## Bos taurus PRKCSH (Glucosidase 2 subunit beta)

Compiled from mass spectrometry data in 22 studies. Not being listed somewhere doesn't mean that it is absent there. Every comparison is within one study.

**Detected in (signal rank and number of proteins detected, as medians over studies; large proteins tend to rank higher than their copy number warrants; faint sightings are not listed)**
testis — no. 34 of 4400 (1 study)
cumulus cells — no. 92 of 2100 (1 study)
submandibular gland — no. 270 of 3100 (1 study)
granulosa cells — no. 360 of 4100 (1 study)
myoblasts — no. 430 of 4800 (1 study)
kidney — no. 450 of 5200 (1 study)
corpus luteum — no. 270 of 1700 (1 study)
oocytes — no. 170 of 700 (2 studies, 140 to 210)
4-6 cell embryo — no. 280 of 1600 (1 study)
MDBK cells — no. 410 of 3100 (1 study)
MDBK cells (Bos taurus with Caprine alphaherpesvirus 1) — no. 440 of 3100 (1 study)
8-12 cell embryo — no. 330 of 1600 (1 study)
anterior pituitary — no. 560 of 3800 (1 study)
embryo — no. 410 of 1700 (1 study)
rumen epithelium — no. 580 of 3000 (1 study)
milk (Bos mutus with Bos taurus) — no. 270 of 410 (1 study)
arcuate nucleus — no. 980 of 4300 (1 study)
blastocyst — no. 720 of 2200 (2 studies, 660 to 780)
endometrial epithelial cells — no. 750 of 1700 (1 study)
sperm — no. 1400 of 2500 (1 study)

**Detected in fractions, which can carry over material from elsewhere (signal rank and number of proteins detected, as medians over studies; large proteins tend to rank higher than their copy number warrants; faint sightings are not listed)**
ovarian medulla, decellularized extracellular matrix — no. 270 of 2200 (1 study)
rod outer segments, membranes — no. 410 of 2900 (1 study)
endometrium, decellularized extracellular matrix — no. 340 of 1900 (1 study)
ovarian cortex, decellularized extracellular matrix — no. 390 of 1900 (1 study)
oviduct, decellularized extracellular matrix — no. 490 of 2500 (1 study)

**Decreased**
mechanical injury vs uninjured [culture medium of knee articular cartilage explants from 1-2-week-old calves]: 1.7× (n=3)
blastocyst vs 8-12 cell stage [pools of 4 in vivo-developed embryos from Holstein donor cows]: 2.8× (n=4)